**Ube2g2, Ubiquitin-conjugating enzyme E2 G2, Mus musculus**

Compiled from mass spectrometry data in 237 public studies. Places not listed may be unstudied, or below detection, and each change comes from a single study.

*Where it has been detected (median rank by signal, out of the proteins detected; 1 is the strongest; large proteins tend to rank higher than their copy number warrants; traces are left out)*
splenic red pulp macrophages  rank 1500 of 6400 (1 study)
peritoneal macrophages  rank 1600 of 6800 (1 study)
pancreatic cancer cells  rank 1600 of 7100 (1 study)
spinal cord stem cell cultures  rank 1700 of 7700 (1 study)
gonadal white adipocytes  rank 2000 of 7600 (1 study)
quadriceps muscle  rank 1500 of 4200 (2 studies, 950 to 2000)
liver-recruited macrophages  rank 1600 of 4600 (1 study)
small cell lung cancer cells  rank 1900 of 5700 (1 study)
hepatocytes  rank 1900 of 5300 (4 studies, 940 to 3600)
intestinal epithelial cells  rank 2400 of 7300 (1 study)
gastrocnemius muscle  rank 2000 of 4700 (2 studies, 1900 to 2100)
osteoclasts  rank 1700 of 3400 (1 study)
bone marrow-derived macrophages (Mus musculus with Mycobacterium avium)  rank 1400 of 2100 (1 study)
primary myoblasts  rank 2100 of 5000 (2 studies, 1800 to 2500)
pancreas  rank 2600 of 7400 (2 studies, 2500 to 2600)
intestine  rank 2700 of 7800 (2 studies, 2500 to 2800)
microglia  rank 2400 of 6000 (9 studies, middle half 2000 to 2600)
Hepa 1-6 cells  rank 2400 of 6100 (2 studies, 1000 to 3900)
bone marrow neutrophils  rank 1900 of 3700 (2 studies, 1800 to 2000)
IMG microglial cells  rank 2700 of 7700 (2 studies, 2000 to 3500)
Neuro-2a cells  rank 2600 of 6900 (3 studies, 1900 to 2700)
kidney medullary cells  rank 2000 of 4200 (1 study)
bone marrow-derived dendritic cells  rank 1800 of 3200 (1 study)
J774A.1 cells  rank 2500 of 5900 (1 study)
BV-2 cells  rank 2700 of 7100 (2 studies, 1800 to 3700)
immortalized bone marrow-derived macrophages  rank 1900 of 3500 (3 studies, 1900 to 2900)
bone marrow monocytes  rank 2100 of 4100 (1 study)
bone marrow-derived macrophages  rank 2500 of 5600 (8 studies, middle half 2200 to 2700)
jejunum  rank 2700 of 6700 (2 studies, 2400 to 3100)
mast cells  rank 2700 of 6600 (1 study)
N9 microglia  rank 2700 of 6300 (1 study)
KP-1 cells  rank 2100 of 3600 (1 study)
E0771 cells  rank 2700 of 6000 (1 study)
bone marrow inflammatory monocytes  rank 2800 of 6700 (1 study)
liver  rank 2600 of 5500 (45 studies, middle half 2200 to 3100)
gonadal adipose tissue  rank 2800 of 6400 (1 study)
γδT17 cells  rank 2700 of 6100 (1 study)
thymus  rank 3100 of 7800 (3 studies, 2300 to 4300)
retina  rank 3100 of 7700 (1 study)
skeletal muscle  rank 2700 of 5600 (4 studies, 1400 to 3500)
KPK cells  rank 2200 of 3700 (1 study)
stomach  rank 3200 of 8000 (2 studies, 2800 to 3600)
CD8+ T cells  rank 3100 of 7100 (7 studies, 2400 to 4800)
colon  rank 3500 of 8800 (3 studies, 3000 to 4000)
pericytes  rank 2600 of 5000 (1 study)
embryonic fibroblasts  rank 3000 of 6500 (15 studies, middle half 2300 to 3800)
lung fibroblasts  rank 3100 of 7100 (1 study)
round spermatids  rank 3000 of 6100 (2 studies, 2900 to 3100)
NCU10K cells  rank 2300 of 3600 (1 study)
spleen  rank 3500 of 8100 (7 studies, 2300 to 4800)
GT1-7 cells  rank 2400 of 3700 (1 study)
NIH-3T3 cells  rank 3000 of 5700 (5 studies, 2400 to 3600)
Ba/F3 cells  rank 2800 of 4900 (1 study)
epididymal white adipose tissue  rank 3100 of 6200 (3 studies, 2800 to 4700)
mIMCD-3 cells  rank 2800 of 5100 (2 studies, 2400 to 3300)
sperm  rank 2600 of 4200 (1 study)
forearm bone  rank 3200 of 6400 (1 study)
RAW264.7 cells  rank 2800 of 5100 (4 studies, 1700 to 3200)
femur  rank 3200 of 6200 (1 study)
preosteoclasts  rank 3000 of 5600 (1 study)
gastric epithelial cells  rank 2700 of 4400 (1 study)
MIN6 cells  rank 3700 of 8300 (1 study)
dorsal root ganglion  rank 3900 of 8800 (2 studies, 3700 to 4000)
alveolar type 2 cells  rank 2500 of 3700 (1 study)
testis  rank 3600 of 7800 (4 studies, 2800 to 4400)
pelvis  rank 3200 of 6100 (1 study)
spinal cord neural stem cells  rank 3000 of 5400 (1 study)
kidney tubules  rank 3400 of 6600 (1 study)
sciatic nerve  rank 3200 of 5800 (2 studies, 2900 to 3500)
bone marrow  rank 3700 of 7600 (2 studies, 3500 to 3900)
heart  rank 3300 of 6000 (2 studies, 2800 to 3800)
CD4+ T cells  rank 3500 of 6600 (6 studies, 1400 to 4500)
cortical neurons  rank 3400 of 6000 (1 study)
cultured hippocampal neurons  rank 2900 of 4400 (1 study)
MutuDC cells  rank 3100 of 5200 (1 study)
kidney glomerulus  rank 4100 of 8800 (1 study)
brain endothelial cells  rank 3100 of 4900 (2 studies, 2400 to 3700)
T cells  rank 3800 of 7400 (1 study)
lung  rank 3700 of 7100 (8 studies, middle half 2900 to 4000)
bEnd.3 cells  rank 3300 of 5600 (1 study)
right ventricle  rank 3100 of 4900 (1 study)
ovary  rank 3700 of 6900 (2 studies, 3400 to 4000)
spermatocytes  rank 3800 of 7000 (1 study)
NSC-34 cells  rank 3600 of 6300 (1 study)
spinal cord macrophages  rank 4100 of 8400 (1 study)
fibroblasts  rank 4100 of 7900 (1 study)
brown adipose tissue  rank 3500 of 5600 (2 studies, 3300 to 3700)
BMA3.1A7 cells  rank 3400 of 5500 (1 study)
cerebellum  rank 3700 of 6300 (2 studies, 3600 to 3800)
glomeruli  rank 4700 of 9700 (1 study)
neuroblastoma tumor  rank 4300 of 8200 (2 studies, 4000 to 4600)
cytotoxic T cells  rank 3800 of 6400 (4 studies, 3400 to 4500)
pancreatic islets  rank 4100 of 7200 (2 studies, 3800 to 4400)
subcutaneous white adipose tissue  rank 3900 of 6100 (3 studies, 3700 to 4900)
kidney  rank 4300 of 7400 (5 studies, 2900 to 4900)
colon epithelial cells  rank 4100 of 6800 (3 studies, 1800 to 4500)
blood progenitor cells  rank 4600 of 8300 (1 study)
embryonic cerebral cortex  rank 4000 of 6200 (2 studies, 3200 to 4800)
cancer-associated fibroblasts  rank 3800 of 5500 (1 study)
B16 cells  rank 3900 of 5600 (1 study)
B cells  rank 4000 of 6000 (1 study)
liver sinusoidal endothelial cells  rank 4200 of 6500 (1 study)
activated B cells  rank 4600 of 7800 (2 studies, 4500 to 4700)
embryonic stem cells  rank 4300 of 6600 (6 studies, 2500 to 5200)
B16-F10 cells  rank 4600 of 7400 (1 study)
cardiac outflow tract  rank 4300 of 6200 (1 study)
diaphragm  rank 4300 of 6100 (1 study)
anterior presomitic mesoderm  rank 4700 of 7500 (1 study)
hypothalamus  rank 4400 of 6600 (2 studies, 4000 to 4900)
somites  rank 4900 of 7500 (1 study)
cortical astrocytes  rank 4600 of 6500 (1 study)
Th2 cells  rank 4800 of 7100 (1 study)
cultured microglia  rank 4800 of 7000 (1 study)
spermatogonia  rank 4900 of 7300 (1 study)
podocytes  rank 5000 of 7400 (1 study)
hippocampus  rank 5200 of 7800 (2 studies, 4700 to 5800)
brain  rank 5200 of 7600 (7 studies, 1800 to 5700)
striatum  rank 5400 of 7800 (1 study)

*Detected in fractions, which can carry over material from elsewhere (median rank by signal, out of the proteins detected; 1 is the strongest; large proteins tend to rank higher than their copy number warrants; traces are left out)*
B16-F10 cells, protein aggregates  rank 230 of 1400 (1 study)
bone marrow, membranes  rank 2400 of 8500 (1 study)

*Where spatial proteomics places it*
endoplasmic reticulum and golgi apparatus  E14TG2a cells

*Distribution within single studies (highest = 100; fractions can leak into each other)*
lung 100, kidney 38, spleen 31, thymus 29
BV-2 cells 100, microglia 91, cultured microglia 5
subcutaneous white adipose tissue 100, gonadal adipose tissue 87, liver 73, large intestine 71, down to brain 45

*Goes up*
Ant2 knockout vs wild type, in CD8 T cells from spleen of mice: quantified only in Ant2 knockout (n=5)
wild-type C. rodentium-attached cells (6 dpi) vs uninfected, in EpCAM+ colonic epithelial cells sorted from distal colon of C57BL/6 mice: 1.4x (n=3)
CRM12 C. rodentium-attached cells (6 dpi) vs uninfected, in EpCAM+ colonic epithelial cells sorted from distal colon of C57BL/6 mice: 1.5x (n=3)
DEN-induced tumor vs nontumor tissue of DEN-treated mice, in mitochondria isolated from liver of adult C3H/HeJ mice: 8.2x (n=9)
hepatocyte-specific Atg7 knockout vs control, in cytoplasmic fraction of livers from 3-month-old C57BL/6 mice: 1.6x
IL-4 and IL-33 vs untreated, in cultured primary mouse mast cells: 1.7x (n=4)
IgE, IL-4 and IL-33 vs untreated, in cultured primary mouse mast cells: 1.7x (n=4)
p300/CBP double knockout (day 5) vs wild type, in tibialis anterior skeletal muscle of adult mice: 1.4x (n=3)

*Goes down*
anti-CD40 + IL-4 (40 h) vs naive, in B cells purified from lymph nodes of adult C57BL/6 mice: 2.6x (n=3)
anti-IgM + anti-CD40 + IL-4 (40 h) vs naive, in B cells purified from lymph nodes of adult C57BL/6 mice: 1.5x (n=3)
Elp3 knockout vs control, both with 50 nM rapamycin, in mouse EPP2 pancreatic cancer cells with doxycycline-induced Cas9: 2.3x (n=5)
50 nM rapamycin (40 h) vs DMSO in Elp3 knockout cells, in mouse EPP2 pancreatic cancer cells with doxycycline-induced Cas9: 2.3x (n=5)
LPS (24 h) vs untreated, in MARCKS knockout cells, in immortalized mouse macrophages with CRISPR MARCKS knockout: 1.6x (n=3)
24 h 2D culture of primary hepatocytes vs whole liver, in primary hepatocytes isolated from liver of adult male C57BL/6NTac mice and 2D-cultured vs liver of adult male C57BL/6NTac mice: 2.5x (n=8)

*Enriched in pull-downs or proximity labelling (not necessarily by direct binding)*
hydroxylamine-treated vs no-hydroxylamine control, untreated cells, in acyl-biotin exchange pull-downs from immortalized mouse bone marrow-derived macrophages: 8x (n=3)
hydroxylamine-treated vs no-hydroxylamine control, LPS-stimulated cells, in acyl-biotin exchange pull-downs from immortalized mouse bone marrow-derived macrophages: 7.4x (n=3)

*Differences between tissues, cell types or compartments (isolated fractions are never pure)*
CD11b-high vs CD11b-low precursors, both from control mice, in Mus musculus bone marrow monocytes: 1.6x higher (n=4)
lung vs kidney, in Mus musculus: 2.3x higher (n=3)